== Rattus norvegicus Cwc25 CWC25 spliceosome-associated protein homolog ==

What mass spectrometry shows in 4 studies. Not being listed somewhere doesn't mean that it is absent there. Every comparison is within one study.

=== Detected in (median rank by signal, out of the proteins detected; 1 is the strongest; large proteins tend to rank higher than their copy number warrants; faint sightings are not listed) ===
- R28 cells — #1200 of 4200 (1 study)
- heart primordium — #3500 of 7200 (1 study)
- INS-1E cells — #4800 of 10000 (1 study)
- primitive heart tube — #4600 of 7100 (1 study)

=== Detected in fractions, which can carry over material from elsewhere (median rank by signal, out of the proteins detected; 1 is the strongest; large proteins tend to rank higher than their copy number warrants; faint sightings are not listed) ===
- INS-1E cells, nucleus — #2000 of 9300 (1 study)

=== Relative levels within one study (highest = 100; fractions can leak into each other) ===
- fractions of INS-1E cells: nucleus 100, membranes 36, whole 21

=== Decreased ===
- thapsigargin 200 nM (24 h) vs untreated [rat INS-1E insulinoma cells]: 1.5× (n=2)

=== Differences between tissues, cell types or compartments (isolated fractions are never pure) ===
- nucleus vs total lysate [Rattus norvegicus INS-1E cells]: 4.4× higher (n=3)